# thiG Thiazole synthase, Escherichia coli

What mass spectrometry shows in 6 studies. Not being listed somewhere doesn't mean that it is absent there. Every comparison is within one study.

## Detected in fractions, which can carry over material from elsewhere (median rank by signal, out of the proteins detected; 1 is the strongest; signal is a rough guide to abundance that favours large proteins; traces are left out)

• cultured cells, soluble fraction — #430 of 2100 (1 study)
• cultured cells, insoluble fraction — #620 of 2100 (1 study)

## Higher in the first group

• uropathogenic Escherichia coli CFT073 cells grown in MOPS glucose minimal medium; aerobic vs anaerobic growth, wild type: 3x (n=3)
• Escherichia coli K-12 MG1655 cells grown in MOPS glucose minimal medium; aerobic vs anaerobic growth, wild type: 1.7x (n=3)
• Escherichia coli K-12 MG1655 cells grown in Gutnick minimal medium and nitrogen-starved for 24 h; sdsR deletion vs wild type: 1.6x (n=3)
• Escherichia coli K-12 MG1655 cells grown in Gutnick minimal medium and nitrogen-starved for 24 h; hfq deletion vs wild type: 1.8x (n=3)
• Escherichia coli ATCC 25922 cells grown in LB to early stationary phase; corramycin (0.125x MIC) vs DMSO: 2.1x (n=4)
• engineered formatotrophic Escherichia coli K4 strains carrying the mevalonate pathway plasmid; K4M* strain vs K4e parental strain, during mevalonate production: 8x (n=4)
• engineered formatotrophic Escherichia coli K4 strains carrying the mevalonate pathway plasmid; evolved K4Me2 vs K4e parental strain, during mevalonate production: 27x (n=4)

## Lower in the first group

• engineered formatotrophic Escherichia coli K4 strains; evolved K4Me1 vs K4e parental strain: 6.3x (n=3)
• engineered formatotrophic Escherichia coli K4 strains; evolved K4Me2 vs K4e parental strain: 1.6x (n=3)
• engineered E. coli strain MX203 cultures; 0.05 mM IPTG vs no IPTG, phaB plasmid: 9.2x (n=3)
• engineered E. coli strain MX203 cultures; 0.5 mM IPTG vs no IPTG, phaB plasmid: 2.8x (n=3)